== Vaccinia virus DNA polymerase (OPG071) ==

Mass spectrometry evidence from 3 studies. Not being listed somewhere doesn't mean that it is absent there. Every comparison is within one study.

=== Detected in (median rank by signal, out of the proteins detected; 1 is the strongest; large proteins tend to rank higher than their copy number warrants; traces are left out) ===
- THP-1 macrophages (Homo sapiens with Vaccinia virus) [#85 of 7200 (1 study)]
- HFFF-TERT fibroblasts (Homo sapiens with Vaccinia virus) [#430 of 6500 (2 studies, 240 to 620)]

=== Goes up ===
- vaccinia virus 4 h vs 18 h mock [human HFFF-TERT fibroblasts]: 2.9-fold (n=3)
- vaccinia virus 6 h vs 18 h mock [human HFFF-TERT fibroblasts]: 6.4-fold (n=3)
- vaccinia virus 8 h vs 18 h mock [human HFFF-TERT fibroblasts]: 8.4-fold (n=3)
- vaccinia virus 12 h vs 18 h mock [human HFFF-TERT fibroblasts]: 11-fold (n=3); this study has 3 more such comparisons
- MVA infection (2 h) vs mock-infected [human HFFF-TERT telomerase-immortalised foreskin fibroblasts]: 3.6-fold (n=2)
- MVA infection (4 h) vs mock-infected [human HFFF-TERT telomerase-immortalised foreskin fibroblasts]: 6.9-fold (n=2)
- MVA infection (8 h) vs mock-infected [human HFFF-TERT telomerase-immortalised foreskin fibroblasts]: 9-fold (n=2)
- MVA infection (12 h) vs mock-infected [human HFFF-TERT telomerase-immortalised foreskin fibroblasts]: 10-fold (n=2); this study has 2 more such comparisons
- vvDD-IL15 vaccinia virus infection vs mock [human PANC-1 pancreatic carcinoma cells]: 4.9-fold (n=4)
- vvDD-IL2 vaccinia virus infection vs mock [human PANC-1 pancreatic carcinoma cells]: 4.3-fold (n=4)
- MVA infection (4 h) vs mock-infected (4 h) [PMA-differentiated human THP-1 macrophages]: 91-fold (n=2)
- MVA infection (12 h) vs mock-infected (12 h) [PMA-differentiated human THP-1 macrophages]: 130-fold (n=2)
- MVA infection with cytosine arabinoside (12 h) vs mock-infected (12 h) [PMA-differentiated human THP-1 macrophages]: 110-fold (n=2)

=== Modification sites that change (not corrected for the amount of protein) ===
- S814 phosphorylation (P06856): vvDD-IL2 vaccinia virus infection vs mock [human PANC-1 pancreatic carcinoma cells]: 2.8-fold higher (n=4)
- S815 phosphorylation (P06856): vvDD-IL2 vaccinia virus infection vs mock [human PANC-1 pancreatic carcinoma cells]: 2.6-fold higher (n=4)